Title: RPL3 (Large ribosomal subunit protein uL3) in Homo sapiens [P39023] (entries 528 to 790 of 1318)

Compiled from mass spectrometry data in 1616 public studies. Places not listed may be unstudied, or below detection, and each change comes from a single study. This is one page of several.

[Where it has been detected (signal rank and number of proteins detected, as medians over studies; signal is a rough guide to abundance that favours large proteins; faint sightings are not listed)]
* vertebra bone marrow: #300 of 5400 (1 study)
* MFM223 and MDA-MB-231 cells: #340 of 6900 (1 study)
* ChiPS4 cells: #250 of 3900 (1 study)
* HEK293T cells (Homo sapiens with Human immunodeficiency virus 1): #120 of 800 (1 study)
* intervertebral disc (Homo sapiens with Mycobacterium tuberculosis): #150 of 1400 (1 study)
* Huh-7 Lunet cells: #210 of 2700 (1 study)
* NUGC cells: #200 of 2200 (1 study)
* pelvis bone marrow: #310 of 5500 (1 study)
* PeTa cells: #250 of 3700 (1 study)
* stem cell-derived cerebral organoids: #310 of 5600 (1 study)
* PEO1 cells: #330 of 6300 (1 study)
* HEK293T cells (Homo sapiens with Human immunodeficiency virus 2): #120 of 820 (1 study)
* 1411H cells: #190 of 2100 (1 study)
* CD8+ T cells: #210 of 2400 (4 studies, 150 to 280)
* T47D cells: #280 of 4300 (8 studies, middle half 150 to 370)
* pleura: #320 of 5500 (1 study)
* breast tumor: #240 of 3200 (9 studies, middle half 200 to 460)
* double-positive cells: #330 of 5800 (1 study)
* endometrial stromal cells: #150 of 1300 (1 study)
* oral squamous cell carcinoma: #290 of 4600 (1 study)
* alveolar type 2 epithelial cells: #220 of 2600 (1 study)
* granulosa cells: #270 of 4000 (4 studies, 150 to 370)
* dental pulp stem cells: #290 of 4400 (1 study)
* naive B cells: #250 of 3300 (2 studies, 87 to 410)
* HEK293A cells: #290 of 4400 (1 study)
* CD3+ T cells: #240 of 3100 (1 study)
* HGEK-16 gingival keratinocytes: #240 of 3100 (1 study)
* H1975 cells: #240 of 3000 (1 study)
* pluripotent stem cells: #340 of 5600 (1 study)
* peripheral blood mononuclear cells: #340 of 5900 (5 studies, 140 to 1800)
* coronary artery smooth muscle cells: #270 of 3600 (2 studies, 250 to 290)
* neural stem cells: #410 of 8400 (2 studies, 220 to 600)
* umbilical cord blood: #210 of 2200 (1 study)
* monocyte-derived mature dendritic cells (Homo sapiens with Human alphaherpesvirus 1): #280 of 3900 (1 study)
* RPMI-8226 cells: #310 of 4900 (3 studies, 72 to 770)
* endothelial cells: #230 of 2700 (2 studies, 190 to 270)
* conventional CD4+ T cells: #250 of 3000 (1 study)
* ERα-CALUX cells: #310 of 4700 (1 study)
* colon: #270 of 3500 (10 studies, middle half 230 to 350)
* UM-UC-3 cells: #290 of 4100 (2 studies, 100 to 490)
* placenta barrier model: #380 of 7000 (1 study)
* iPS cells: #270 of 3400 (5 studies, 250 to 370)
* neuroepithelial stem cells: #260 of 3200 (1 study)
* craniopharyngioma: #280 of 3600 (1 study)
* Caki-2 cells: #140 of 910 (1 study)
* lung tumor: #320 of 4700 (5 studies, 210 to 720)
* bone marrow mesenchymal stromal cells: #320 of 4800 (2 studies, 220 to 430)
* thyroid gland: #300 of 4000 (3 studies, 240 to 340)
* MDA-MB-231-LM2 cells: #350 of 5600 (1 study)
* oral squamous cell carcinoma tissue: #190 of 1700 (1 study)
* urinary bladder: #260 of 3100 (2 studies, 93 to 430)
* bone marrow: #290 of 3800 (2 studies)
* SK-BR-3 cells: #350 of 5600 (3 studies, 140 to 690)
* HCT-15 cells: #360 of 5900 (2 studies, 69 to 660)
* SQ20B cells: #270 of 3200 (1 study)
* HSC-6 cells: #270 of 3200 (1 study)
* bone marrow stromal stem cells: #290 of 3700 (1 study)
* brown adipocytes: #260 of 3100 (1 study)
* HCC1937 cells: #310 of 4100 (1 study)
* prostate tumor xenograft: #190 of 1500 (1 study)
* iPSC-derived skeletal muscle cells: #170 of 1200 (1 study)
* UPMM3 cells: #280 of 3200 (1 study)
* internal thoracic artery endothelial cells: #270 of 3000 (1 study)
* ventricular zone: #250 of 2600 (1 study)
* induced neurons: #380 of 5900 (5 studies, 310 to 630)
* NCI-H929 cells: #460 of 8500 (1 study)
* testicular peritubular cells: #170 of 1200 (1 study)
* cardiac organoids: #360 of 5000 (2 studies, 310 to 400)
* esophagus: #270 of 2800 (6 studies, 170 to 780)
* cortical plate: #260 of 2600 (1 study)
* iPSC-derived cardiomyocyte differentiation culture: #340 of 4400 (1 study)
* SGBS preadipocytes: #260 of 2600 (1 study)
* regulatory T cells: #290 of 3100 (1 study)
* patient-derived glioblastoma cells: #330 of 4100 (1 study)
* TT cells: #470 of 8100 (1 study)
* pancreatic ductal adenocarcinoma cells: #200 of 1400 (1 study)
* liver spheroids: #320 of 3700 (2 studies, 270 to 370)
* melanoma tumor: #280 of 2700 (1 study)
* mature scar: #200 of 1400 (1 study)
* pancreatic β-like cell spheroids: #260 of 2400 (1 study)
* differentiated SH-SY5Y cells: #200 of 1300 (1 study)
* LX-2 cells: #470 of 7300 (2 studies, 160 to 770)
* terminal ileum: #210 of 1500 (1 study)
* lung airway cells: #210 of 1500 (1 study)
* pelvis: #400 of 5400 (1 study)
* HepaRG cells: #260 of 2200 (3 studies, 180 to 440)
* foreskin fibroblasts: #300 of 3000 (3 studies, 160 to 330)
* trophectoderm stem cells: #310 of 3000 (1 study)
* Tig120 fibroblasts: #330 of 3500 (1 study)
* colon organoids: #330 of 3300 (3 studies, 260 to 410)
* ReN-derived astrocytes: #270 of 2300 (1 study)
* hepatocytes: #340 of 3500 (7 studies, 260 to 440)
* QH cells: #350 of 3500 (1 study)
* Caki-1 cells: #240 of 1700 (2 studies, 200 to 290)
* skin-derived mast cells: #370 of 4100 (1 study)
* CHME3 cells: #360 of 3800 (1 study)
* LGG275 astrocytoma cells: #430 of 5300 (1 study)
* HCC38 cells: #180 of 960 (1 study)
* KGN cells: #380 of 4100 (3 studies, 160 to 410)
* hTERT-BJ-5ta fibroblasts: #280 of 2300 (1 study)
* frontal lobe: #320 of 3000 (1 study)
* intestinal organoid monolayers (Homo sapiens with microbial community): #470 of 6300 (1 study)
* IMR-32 cells: #330 of 3200 (1 study)
* tumor-associated macrophages: #400 of 4700 (2 studies, 280 to 530)
* myospheres: #300 of 2500 (1 study)
* MDA-MB-436 cells: #240 of 1600 (1 study)
* amniotic fluid cells: #310 of 2700 (1 study)
* epidermis of skin equivalent: #360 of 3700 (1 study)
* cultured adipocytes: #470 of 6000 (1 study)
* esophageal epithelium: #310 of 2500 (1 study)
* iPSC-derived macrophages: #410 of 4500 (4 studies, 190 to 460)
* NT2 cells: #480 of 6100 (2 studies, 260 to 710)
* EBC-1 cells: #520 of 7100 (1 study)
* epidermal keratinocytes: #340 of 2900 (3 studies, 120 to 390)
* skeletal muscle myotubes: #370 of 3400 (2 studies, 300 to 440)
* intrahepatic cholangiocarcinoma cell lines: #320 of 2700 (1 study)
* cortical neurons: #300 of 2200 (1 study)
* exocrine pancreas: #480 of 5800 (2 studies, 69 to 900)
* anterior lens capsule: #470 of 5500 (1 study)
* iPSC-derived microglia: #440 of 4800 (4 studies, 320 to 540)
* CHLA-266 cells: #340 of 2700 (1 study)
* H292 cells: #260 of 1700 (1 study)
* COR-L24 cells: #600 of 8500 (1 study)
* B cells: #350 of 2900 (3 studies, 160 to 360)
* WM989-A6-G3 cells: #110 of 280 (1 study)
* HCA2 fibroblasts: #290 of 2000 (1 study)
* circulating osteoprogenitor cells: #350 of 2900 (1 study)
* SNU-387 cells: #520 of 6300 (2 studies, 360 to 680)
* olfactory mucosa: #380 of 3300 (1 study)
* paraganglioma: #390 of 3500 (1 study)
* UPMM2 cells: #360 of 3000 (1 study)
* SNU-475 cells: #210 of 1000 (1 study)
* glioblastoma tumor: #370 of 3100 (1 study)
* lung alveoli: #280 of 1700 (1 study)
* cardiac fibroblasts: #380 of 3200 (2 studies, 150 to 610)
* endometrial organoids: #220 of 1100 (1 study)
* kidney organoids: #420 of 3800 (2 studies, 370 to 460)
* C-33 A cells: #250 of 1400 (1 study)
* skin: #380 of 3200 (12 studies, middle half 320 to 460)
* LN-229 cells: #300 of 2000 (2 studies, 160 to 450)
* hippocampal graft (Homo sapiens with Mus musculus): #600 of 7600 (1 study)
* THP-1 macrophages (Homo sapiens with Vaccinia virus): #580 of 7200 (1 study)
* monocyte-derived macrophages: #430 of 3900 (10 studies, middle half 270 to 580)
* kidney stone: #140 of 400 (1 study)
* menstrual blood-derived mesenchymal stem cells: #250 of 1300 (1 study)
* HCC827 cells: #470 of 4500 (2 studies, 340 to 600)
* ovary: #420 of 3600 (2 studies, 360 to 480)
* 3D bone model: #410 of 3300 (1 study)
* primary hepatocytes: #500 of 4900 (3 studies, 380 to 560)
* bile duct: #370 of 2800 (2 studies, 240 to 510)
* kidney cortex: #400 of 3100 (3 studies, 290 to 580)
* chorionic villi: #240 of 1100 (2 studies, 230 to 250)
* pancreatic cancer cell lines: #430 of 3500 (1 study)
* pancreatic tumor epithelium: #410 of 3200 (1 study)
* lung: #420 of 3200 (10 studies, middle half 270 to 620)
* fibroblastic foci: #330 of 2000 (2 studies, 220 to 440)
* amnion: #340 of 2100 (1 study)
* neuroblastoma cells: #300 of 1600 (3 studies, 180 to 370)
* SW1710 cells: #380 of 2500 (1 study)
* retina: #480 of 4100 (2 studies, 460 to 510)
* BEAS-2B cells: #380 of 2500 (3 studies, 180 to 520)
* monocytes: #410 of 2900 (4 studies, 190 to 560)
* liver: #520 of 4700 (21 studies, middle half 370 to 840)
* colon goblet cells: #630 of 6800 (1 study)
* glomeruli: #440 of 3300 (2 studies, 270 to 610)
* tonsil: #460 of 3600 (2 studies, 290 to 630)
* tubulointerstitium: #280 of 1300 (1 study)
* CA1 region of hippocampus: #570 of 5300 (1 study)
* air-liquid interface bronchial epithelial cultures (Homo sapiens with Rhinovirus C): #340 of 1900 (1 study)
* coronary artery: #230 of 880 (1 study)
* synovial membrane: #650 of 7000 (1 study)
* nasal mucosa: #490 of 4000 (1 study)
* intracellular in epithelial cells (Pseudomonas aeruginosa with Homo sapiens): #510 of 4200 (1 study)
* ileum: #470 of 3500 (1 study)
* BeWo b30 cells: #500 of 4000 (1 study)
* iPSC-derived neural stem cells (Homo sapiens with Zika virus): #310 of 1500 (1 study)
* SupT1 cells: #380 of 2300 (1 study)
* articular cartilage: #500 of 3800 (2 studies, 420 to 580)
* 3D intestinal model: #260 of 1100 (1 study)
* premotor cortex: #490 of 3700 (1 study)
* BT-474 cells: #620 of 5800 (4 studies, 460 to 1100)
* liver metastasis: #680 of 7000 (1 study)
* hepatocyte spheroids: #460 of 3200 (3 studies, 340 to 480)
* cortex-derived Silk-Ovarioids: #200 of 580 (1 study)
* lymph node: #370 of 2000 (1 study)
* skull bone marrow: #540 of 4300 (1 study)
* chronic lymphocytic leukemia cells: #530 of 4000 (2 studies, 260 to 800)
* adrenal gland: #660 of 6300 (3 studies, 120 to 3700)
* intestinal organoids: #290 of 1200 (2 studies, 200 to 370)
* aortic smooth muscle cells: #610 of 5300 (1 study)
* iPSC-derived neural stem cells: #330 of 1500 (1 study)
* iPSC-derived midbrain dopaminergic neurons: #700 of 6800 (2 studies, 350 to 1100)
* right atrium: #620 of 5200 (2 studies, 490 to 740)
* RT-112 cells: #430 of 2600 (2 studies, 270 to 600)
* skeletal muscle organoids: #260 of 920 (1 study)
* 3D intestinal model (Homo sapiens with Entamoeba histolytica): #300 of 1200 (1 study)
* honeycomb cyst airway: #520 of 3500 (1 study)
* olfactory bulb: #510 of 3300 (1 study)
* pheochromocytoma cells: #530 of 3600 (1 study)
* meningioma: #410 of 2100 (1 study)
* macrophages: #540 of 3600 (2 studies, 220 to 860)
* thoracic aorta: #740 of 6800 (1 study)
* perirhinal cortex: #630 of 4900 (1 study)
* colon mucosa: #580 of 4200 (3 studies, 340 to 880)
* pancreatic stroma: #400 of 2000 (1 study)
* iPSC-derived dopaminergic neurons: #840 of 8800 (1 study)
* kidney tubulointerstitium: #750 of 6800 (1 study)
* mammary gland: #280 of 950 (1 study)
* colorectal tumor: #580 of 4000 (5 studies, 180 to 720)
* visceral adipose tissue: #440 of 2400 (2 studies, 380 to 510)
* thyroid: #400 of 1900 (3 studies, 330 to 780)
* germinal vesicle oocytes: #710 of 6000 (1 study)
* iPSC-derived cortical neurons: #690 of 5500 (2 studies, 480 to 890)
* differentiated neurons: #540 of 3200 (1 study)
* hepatic progenitor cells: #560 of 3400 (1 study)
* jejunal enteroids: #790 of 6700 (1 study)
* Purkinje cells: #560 of 3400 (1 study)
* UMRC-2 cells: #480 of 2400 (1 study)
* sonicate fluid: #520 of 2700 (1 study)
* HFF cells infected with parasites (Toxoplasma gondii with Homo sapiens): #630 of 4000 (1 study)
* transplanted colon organoids: #680 of 4700 (1 study)
* midbrain organoids: #660 of 4400 (2 studies, 260 to 1100)
* intestine: #480 of 2400 (2 studies, 46 to 920)
* skin dermal-epidermal junction: #300 of 920 (1 study)
* vestibular schwannoma: #230 of 530 (1 study)
* vertebra: #780 of 5700 (1 study)
* sputum: #450 of 1900 (2 studies, 320 to 580)
* SiHa cells: #400 of 1400 (1 study)
* endometrium: #670 of 4000 (1 study)
* subcutaneous adipose tissue: #680 of 3900 (3 studies, 630 to 900)
* prefrontal cortex: #760 of 5000 (2 studies, 580 to 950)
* 786-O cells: #360 of 1100 (2 studies, 130 to 580)
* adipocytes: #670 of 3700 (2 studies, 330 to 1000)
* jejunal enterocytes: #870 of 6200 (1 study)
* gingival crevicular fluid (Homo sapiens with microbial community): #550 of 2500 (1 study)
* medulloblastoma: #970 of 7700 (2 studies, 250 to 1700)
* muscle-tendon tissue: #610 of 3000 (1 study)
* iPSC-derived neural stem cells (Homo sapiens with Dengue virus): #430 of 1500 (1 study)
* breast: #570 of 2600 (5 studies, 200 to 1500)
* VM-Cub-1 cells: #550 of 2400 (1 study)
* synovial fibroblasts: #720 of 4100 (2 studies, 300 to 1100)
* uterine fluid: #560 of 2400 (1 study)
* metastatic tumor: #520 of 2100 (1 study)
* medulla-derived Silk-Ovarioids: #280 of 580 (1 study)
* gingival epithelial cells: #390 of 1100 (1 study)
* glioblastoma cells: #700 of 3600 (7 studies, 65 to 1200)
* entorhinal cortex: #810 of 4800 (1 study)
* iris: #620 of 2800 (1 study)
* carotid atherosclerotic plaque: #650 of 3000 (2 studies, 640 to 660)
* high-grade glioma: #690 of 3500 (2 studies, 560 to 820)
* NCI-H292 cells: #530 of 2000 (1 study)
* skull: #770 of 4200 (2 studies, 720 to 820)
* adipose tissue mast cells: #650 of 3000 (1 study)
* duodenum: #440 of 1300 (2 studies, 400 to 470)
* skin mast cells: #650 of 2900 (1 study)
* breast lobules: #360 of 900 (1 study)
* left atrium: #890 of 5300 (1 study)
* cerebral cortex: #930 of 5500 (5 studies, 660 to 1500)
* kidney: #690 of 3000 (9 studies, middle half 570 to 870)
* prostate: #640 of 2500 (4 studies, 330 to 870)
* tumor interstitial fluid: #610 of 2200 (1 study)
* 2-cell embryo: #1000 of 6100 (1 study)
* testis: #830 of 3900 (2 studies, 790 to 880)